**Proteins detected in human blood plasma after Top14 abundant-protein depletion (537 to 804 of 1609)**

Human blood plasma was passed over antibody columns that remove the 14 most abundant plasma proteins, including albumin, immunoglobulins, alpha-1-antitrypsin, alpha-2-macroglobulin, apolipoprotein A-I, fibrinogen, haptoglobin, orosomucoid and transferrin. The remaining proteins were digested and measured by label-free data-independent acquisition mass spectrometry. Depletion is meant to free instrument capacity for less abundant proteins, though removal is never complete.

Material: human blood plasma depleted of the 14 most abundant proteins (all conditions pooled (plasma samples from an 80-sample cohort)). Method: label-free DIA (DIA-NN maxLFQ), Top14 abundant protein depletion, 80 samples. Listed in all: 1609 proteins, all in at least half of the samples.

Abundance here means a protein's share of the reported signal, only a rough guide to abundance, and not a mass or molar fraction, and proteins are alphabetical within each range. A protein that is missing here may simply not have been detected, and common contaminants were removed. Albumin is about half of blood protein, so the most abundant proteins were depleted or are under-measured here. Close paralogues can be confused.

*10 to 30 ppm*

| Symbol | Description |
| --- | --- |
| A2ML1 | Alpha-2-macroglobulin-like protein 1 |
| ACTR3 | Actin-related protein 3 |
| ADAMDEC1 | ADAM DEC1 |
| ADAMTSL2 | ADAMTS-like protein 2 |
| AK1 | Adenylate kinase isoenzyme 1 |
| ALDH1A1 | Aldehyde dehydrogenase 1A1 |
| ALDOC | Fructose-bisphosphate aldolase C |
| AMY1B/AMY1C/AMY1A | Alpha-amylase 1B |
| ANTXR2 | Anthrax toxin receptor 2 |
| ARHGDIA | Rho GDP-dissociation inhibitor 1 |
| ARPC3 | Actin-related protein 2/3 complex subunit 3 |
| ARPC4 | Actin-related protein 2/3 complex subunit 4 |
| ARPC5 | Actin-related protein 2/3 complex subunit 5 |
| ART4 | Ecto-ADP-ribosyltransferase 4 |
| ASGR2 | Asialoglycoprotein receptor 2 |
| ATF6 | Cyclic AMP-dependent transcription factor ATF-6 alpha |
| ATF6B | Cyclic AMP-dependent transcription factor ATF-6 beta |
| B4GALT1 | Beta-1,4-galactosyltransferase 1 |
| BASP1 | Brain acid soluble protein 1 |
| BCAM | Basal cell adhesion molecule |
| C1QTNF3 | Complement C1q tumor necrosis factor-related protein 3 |
| CAPNS1 | Calpain small subunit 1 |
| CAPZA1 | F-actin-capping protein subunit alpha-1 |
| CAPZB | F-actin-capping protein subunit beta |
| CBLN1 | Cerebellin-1 |
| CCDC126 | Coiled-coil domain-containing protein 126 |
| CCL16 | C-C motif chemokine 16 |
| CCL5 | C-C motif chemokine 5 |
| CD209 | CD209 antigen |
| CD36 | Platelet glycoprotein 4 |
| CD58 | Lymphocyte function-associated antigen 3 |
| CDHR5 | Cadherin-related family member 5 |
| CDON | Cell adhesion molecule-related/down-regulated by oncogenes |
| CEP20 | Centrosomal protein 20 |
| CHAD | Chondroadherin |
| CHGA | Chromogranin-A |
| CHI3L1 | Chitinase-3-like protein 1 |
| CILP2 | Cartilage intermediate layer protein 2 |
| CLTC | Clathrin heavy chain 1 |
| CNTN4 | Contactin-4 |
| COL15A1 | Collagen alpha-1(XV) chain |
| COL1A1 | Collagen alpha-1(I) chain |
| COL1A2 | Collagen alpha-2(I) chain |
| COL3A1 | Collagen alpha-1(III) chain |
| COL5A1 | Collagen alpha-1(V) chain |
| COL6A1 | Collagen alpha-1(VI) chain |
| COL6A2 | Collagen alpha-2(VI) chain |
| CORO1A | Coronin-1A |
| CRHBP | Corticotropin-releasing factor-binding protein |
| CSF1 | Macrophage colony-stimulating factor 1 |
| CSRP1 | Cysteine and glycine-rich protein 1 |
| CTSL | Procathepsin L |
| CTTN | Src substrate cortactin |
| CUTA | Protein CutA |
| CYFIP1 | Cytoplasmic FMR1-interacting protein 1 |
| DBI | Acyl-CoA-binding protein |
| DDT | D-dopachrome decarboxylase |
| DIXDC1 | Dixin |
| DMKN | Dermokine |
| DOK3 | Docking protein 3 |
| DSC2 | Desmocollin-2 |
| DSP | Desmoplakin |
| EFNA1 | Ephrin-A1 |
| EGFR | Epidermal growth factor receptor |
| EIF5A | Eukaryotic translation initiation factor 5A-1 |
| ERAP1 | Endoplasmic reticulum aminopeptidase 1 |
| ERAP2 | Endoplasmic reticulum aminopeptidase 2 |
| ERP44 | Endoplasmic reticulum resident protein 44 |
| ESD | S-formylglutathione hydrolase |
| EXT1 | Exostosin-1 |
| EXT2 | Exostosin-2 |
| FABP1 | Fatty acid-binding protein, liver |
| FABP4 | Fatty acid-binding protein, adipocyte |
| FABP5 | Fatty acid-binding protein 5 |
| FAM234A | Protein FAM234A |
| FBLN5 | Fibulin-5 |
| FCN1 | Ficolin-1 |
| FERMT3 | Fermitin family homolog 3 |
| FHL1 | Four and a half LIM domains protein 1 |
| FKBP1A | Peptidyl-prolyl cis-trans isomerase FKBP1A |
| FLNC | Filamin-C |
| GDI1 | Rab GDP dissociation inhibitor alpha |
| GKN1 | Gastrokine-1 |
| GM2A | Ganglioside GM2 activator |
| GNB1 | Guanine nucleotide-binding protein G(I)/G(S)/G(T) subunit beta-1 |
| GP6 | Platelet glycoprotein VI |
| GP9 | Platelet glycoprotein IX |
| GPI | Glucose-6-phosphate isomerase |
| GRN | Progranulin |
| GSTP1 | Glutathione S-transferase P |
| GUCA2A | Guanylin |
| GZMK | Granzyme K |
| HEPH | Hephaestin |
| HEXA | Beta-hexosaminidase subunit alpha |
| HSP90AA1 | Heat shock protein HSP 90-alpha |
| HSP90AB1 | Heat shock protein HSP 90-beta |
| HSPA1A/HSPA1B | Heat shock 70 kDa protein 1A |
| HSPA4 | Heat shock 70 kDa protein 4 |
| HSPB1 | Heat shock protein beta-1 |
| HYAL1 | Hyaluronidase-1 |
| ICAM5 | Intercellular adhesion molecule 5 |
| IDH1 | Isocitrate dehydrogenase [NADP] cytoplasmic |
| IGF2 | Insulin-like growth factor 2 |
| IGFBP1 | Insulin-like growth factor-binding protein 1 |
| IGHV1-2 | Immunoglobulin heavy variable 1-2 |
| IGHV1-69 | Immunoglobulin heavy variable 1-69 |
| IGHV3-64D | Immunoglobulin heavy variable 3-64D |
| IGHV3-72 | Immunoglobulin heavy variable 3-72 |
| IGHV4-30-2 | Immunoglobulin heavy variable 4-30-2 |
| IGHV6-1 | Immunoglobulin heavy variable 6-1 |
| IGKV1-8 | Immunoglobulin kappa variable 1-8 |
| IGKV1D-33/IGKV1-33 | Immunoglobulin kappa variable 1D-33 |
| IGKV2-28/IGKV2D-28 | Immunoglobulin kappa variable 2-28 |
| IGKV2-30 | Immunoglobulin kappa variable 2-30 |
| IGKV3D-15 | Immunoglobulin kappa variable 3D-15 |
| IGLV8-61 | Immunoglobulin lambda variable 8-61 |
| IHH | Indian hedgehog protein |
| IL13RA1 | Interleukin-13 receptor subunit alpha-1 |
| IL1R2 | Interleukin-1 receptor type 2 |
| IL6R | Interleukin-6 receptor subunit alpha |
| ILK | Scaffold protein ILK |
| ITGA2 | Integrin alpha-2 |
| ITGA6 | Integrin alpha-6 |
| KIF2A | Kinesin-like protein KIF2A |
| KRT20 | Keratin, type I cytoskeletal 20 |
| L1CAM | Neural cell adhesion molecule L1 |
| LAMA3 | Laminin subunit alpha-3 |
| LAMC1 | Laminin subunit gamma-1 |
| LASP1 | LIM and SH3 domain protein 1 |
| LGALS1 | Galectin-1 |
| LGALSL | Galectin-related protein |
| LIMS1 | LIM and senescent cell antigen-like-containing domain protein 1 |
| LOX | Protein-lysine 6-oxidase |
| LTBP1 | Latent-transforming growth factor beta-binding protein 1 |
| LTBP2 | Latent-transforming growth factor beta-binding protein 2 |
| MADCAM1 | Mucosal addressin cell adhesion molecule 1 |
| MAN2A2 | Alpha-mannosidase 2x |
| MANBA | Beta-mannosidase |
| MANSC1 | MANSC domain-containing protein 1 |
| MARCO | Macrophage receptor MARCO |
| MEGF9 | Multiple epidermal growth factor-like domains protein 9 |
| MET | Hepatocyte growth factor receptor |
| MSLN | Mesothelin |
| MTPN | Myotrophin |
| MYL1 | Myosin light chain 1/3, skeletal muscle isoform |
| MYL12B/MYL12A | Myosin regulatory light chain 12B |
| MYL9 | Myosin regulatory light polypeptide 9 |
| NECTIN1 | Nectin-1 |
| NECTIN3 | Nectin-3 |
| NENF | Neudesin |
| NIF3L1 | NIF3-like protein 1 |
| NOTCH3 | Neurogenic locus notch homolog protein 3 |
| NRP2 | Neuropilin-2 |
| NTM | Neurotrimin |
| NUCB1 | Nucleobindin-1 |
| NUSAP1 | Nucleolar and spindle-associated protein 1 |
| OLFM2 | Noelin-2 |
| OSCAR | Osteoclast-associated immunoglobulin-like receptor |
| OSMR | Oncostatin-M-specific receptor subunit beta |
| P0DOX3 | Immunoglobulin delta heavy chain |
| PARVB | Beta-parvin |
| PDGFRB | Platelet-derived growth factor receptor beta |
| PDIA4 | Protein disulfide-isomerase A4 |
| PEBP1 | Phosphatidylethanolamine-binding protein 1 |
| PECAM1 | Platelet endothelial cell adhesion molecule |
| PGM1 | Phosphoglucomutase-1 |
| PIK3IP1 | Phosphoinositide-3-kinase-interacting protein 1 |
| PKHD1L1 | Fibrocystin-L |
| PLS1 | Plastin-1 |
| PLXDC1 | Plexin domain-containing protein 1 |
| PLXNB1 | Plexin-B1 |
| PLXNB2 | Plexin-B2 |
| PM20D1 | N-fatty-acyl-amino acid synthase/hydrolase PM20D1 |
| PNP | Purine nucleoside phosphorylase |
| PPIC | Peptidyl-prolyl cis-trans isomerase C |
| PRCP | Lysosomal Pro-X carboxypeptidase |
| PRDX1 | Peroxiredoxin-1 |
| PRDX4 | Peroxiredoxin-4 |
| PRDX6 | Peroxiredoxin-6 |
| PRTN3 | Myeloblastin |
| PSMA1 | Proteasome subunit alpha type-1 |
| PSMA2 | Proteasome subunit alpha type-2 |
| PSMA3 | Proteasome subunit alpha type-3 |
| PSMA4 | Proteasome subunit alpha type-4 |
| PSMA5 | Proteasome subunit alpha type-5 |
| PSMA6 | Proteasome subunit alpha type-6 |
| PSMA7 | Proteasome subunit alpha type-7 |
| PSMB2 | Proteasome subunit beta type-2 |
| PSMB4 | Proteasome subunit beta type-4 |
| PSMB6 | Proteasome subunit beta type-6 |
| PTK7 | Inactive tyrosine-protein kinase 7 |
| PTPRB | Receptor-type tyrosine-protein phosphatase beta |
| PTPRF | Receptor-type tyrosine-protein phosphatase F |
| PTPRS | Receptor-type tyrosine-protein phosphatase S |
| QPCT | Glutaminyl-peptide cyclotransferase |
| RAB11B | Ras-related protein Rab-11B |
| RAB27B | Ras-related protein Rab-27B |
| RAB35 | Ras-related protein Rab-35 |
| RAD23B | UV excision repair protein RAD23 homolog B |
| RECK | Reversion-inducing cysteine-rich protein with Kazal motifs |
| REG1A | Lithostathine-1-alpha |
| RELN | Reelin |
| RNASE2 | Non-secretory ribonuclease |
| RNASE4 | Ribonuclease 4 |
| RNH1 | Ribonuclease inhibitor |
| RSU1 | Ras suppressor protein 1 |
| RTN4RL2 | Reticulon-4 receptor-like 2 |
| SCGB3A1 | Secretoglobin family 3A member 1 |
| SECTM1 | Secreted and transmembrane protein 1 |
| SELP | P-selectin |
| SERPINB1 | Leukocyte elastase inhibitor |
| SH3BGRL | Adapter SH3BGRL |
| SIRPA | Tyrosine-protein phosphatase non-receptor type substrate 1 |
| SLC38A10 | Solute carrier family 38 member 10 |
| SLC4A1 | Band 3 anion transport protein |
| SMPDL3A | Cyclic GMP-AMP phosphodiesterase SMPDL3A |
| SNED1 | Sushi, nidogen and EGF-like domain-containing protein 1 |
| SPINK1 | Serine protease inhibitor Kazal-type 1 |
| SPINK5 | Serine protease inhibitor Kazal-type 5 |
| SPON1 | Spondin-1 |
| SPP1 | Osteopontin |
| SPTB | Spectrin beta chain, erythrocytic |
| ST3GAL6 | Type 2 lactosamine alpha-2,3-sialyltransferase |
| ST6GALNAC1 | Alpha-N-acetylgalactosaminide alpha-2,6-sialyltransferase 1 |
| STOM | Stomatin |
| STXBP5 | Syntaxin-binding protein 5 |
| SUSD2 | Sushi domain-containing protein 2 |
| TBCA | Tubulin-specific chaperone A |
| TCN1 | Transcobalamin-1 |
| TGOLN2 | Trans-Golgi network integral membrane protein 2 |
| THBS2 | Thrombospondin-2 |
| TIE1 | Tyrosine-protein kinase receptor Tie-1 |
| TIMD4 | T-cell immunoglobulin and mucin domain-containing protein 4 |
| TPM1 | Tropomyosin alpha-1 chain |
| TRHDE | Thyrotropin-releasing hormone-degrading ectoenzyme |
| TUBA1C | Tubulin alpha-1C chain |
| TUBA4A | Tubulin alpha-4A chain |
| TUBB | Tubulin beta chain |
| TUBB1 | Tubulin beta-1 chain |
| TUFM | Elongation factor Tu, mitochondrial |
| TWF2 | Twinfilin-2 |
| VCAN | Versican core protein |
| VSIG4 | V-set and immunoglobulin domain-containing protein 4 |
| XPNPEP2 | Xaa-Pro aminopeptidase 2 |
| YKT6 | Synaptobrevin homolog YKT6 |
| YWHAB | 14-3-3 protein beta/alpha |
| YWHAG | 14-3-3 protein gamma |
| YWHAH | 14-3-3 protein eta |

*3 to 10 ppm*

| Gene | Name |
| --- | --- |
| ALPL | Alkaline phosphatase, tissue-nonspecific isozyme |
| ARPC2 | Actin-related protein 2/3 complex subunit 2 |
| CD55 | Complement decay-accelerating factor |
| CILP | Cartilage intermediate layer protein 1 |
| CORO1C | Coronin-1C |
| CRYZ | Quinone oxidoreductase |
| CYP27C1 | Cytochrome P450 27C1 |
| EFNB1 | Ephrin-B1 |
| FGFBP2 | Fibroblast growth factor-binding protein 2 |
| GALNT2 | Polypeptide N-acetylgalactosaminyltransferase 2 |
| GGT7 | Glutathione hydrolase 7 |
| HPSE | Heparanase |
| ITGA1 | Integrin alpha-1 |
| LILRA2 | Leukocyte immunoglobulin-like receptor subfamily A member 2 |
| PTPRC | Receptor-type tyrosine-protein phosphatase C |
| RNASET2 | Ribonuclease T2 |
| SLC2A1 | Solute carrier family 2, facilitated glucose transporter member 1 |
| SLC2A3 | Solute carrier family 2, facilitated glucose transporter member 3 |
| SVEP1 | Sushi, von Willebrand factor type A, EGF and pentraxin domain-containing protein 1 |
| THY1 | Thy-1 membrane glycoprotein |